== 60S acidic ribosomal protein P2 (XELAEV_18011978mg) in Xenopus laevis ==

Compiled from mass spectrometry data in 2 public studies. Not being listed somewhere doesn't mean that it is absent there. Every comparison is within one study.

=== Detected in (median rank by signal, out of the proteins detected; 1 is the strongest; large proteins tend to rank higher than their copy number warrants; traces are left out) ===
* oocytes	no. 190 of 5100 (1 study)
* D11 blastomere	no. 91 of 430 (1 study)

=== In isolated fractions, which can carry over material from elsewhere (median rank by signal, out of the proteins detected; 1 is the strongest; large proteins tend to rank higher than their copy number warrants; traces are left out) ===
* D11 blastomere, aspirated subcellular portion	no. 360 of 1200 (1 study)